Title: Cytochrome f (petA) in Chlamydomonas reinhardtii

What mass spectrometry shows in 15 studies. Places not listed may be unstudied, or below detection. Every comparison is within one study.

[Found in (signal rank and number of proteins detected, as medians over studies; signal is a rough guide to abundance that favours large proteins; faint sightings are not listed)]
• cultured cells  rank 47 of 1900 (12 studies, middle half 33 to 66)

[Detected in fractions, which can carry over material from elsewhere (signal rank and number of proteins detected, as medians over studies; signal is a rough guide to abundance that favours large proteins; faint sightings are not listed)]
• thylakoids, BN-PAGE gel region  rank 1 of 820 (1 study)
• chloroplasts, thylakoid membranes  rank 10 of 380 (1 study)
• cultured cells, membranes  rank 24 of 1800 (1 study)
• cultured cells, thylakoids  rank 28 of 2200 (1 study)